Mus musculus Ighv1-69 – Immunoglobulin heavy variable 1-69

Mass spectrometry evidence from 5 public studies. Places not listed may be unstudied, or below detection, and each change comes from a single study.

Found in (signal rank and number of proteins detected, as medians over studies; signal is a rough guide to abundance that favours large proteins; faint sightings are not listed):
  afferent mesenteric lymph; rank 83 of 330 (1 study)
  efferent mesenteric lymph; rank 110 of 350 (1 study)
  liver; rank 4400 of 7400 (2 studies)

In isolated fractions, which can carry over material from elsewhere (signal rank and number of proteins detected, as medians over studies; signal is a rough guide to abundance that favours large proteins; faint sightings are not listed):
  blood serum, depleted of abundant proteins; rank 160 of 570 (1 study)
  blood serum, VLDL; rank 240 of 960 (1 study)

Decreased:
  activated vs naive, in primary B cells from mouse lymph nodes: 5.6-fold (n=3)
  LPS and IL-4 (24 h) vs naive, in CD19+ B cells sorted from lymph nodes of adult C57BL/6 mice: 2.1-fold (n=3)
  anti-CD40 + IL-4 (40 h) vs naive, in B cells purified from lymph nodes of adult C57BL/6 mice: 2.3-fold (n=3)
  anti-IgM (40 h) vs naive, in B cells purified from lymph nodes of adult C57BL/6 mice: 2.1-fold (n=3)
  anti-IgM + anti-CD40 (40 h) vs naive, in B cells purified from lymph nodes of adult C57BL/6 mice: 2.8-fold (n=3)
  anti-IgM + anti-CD40 + IL-4 (40 h) vs naive, in B cells purified from lymph nodes of adult C57BL/6 mice: 4.1-fold (n=3)
  anti-IgM + IL-4 (40 h) vs naive, in B cells purified from lymph nodes of adult C57BL/6 mice: 4.4-fold (n=3)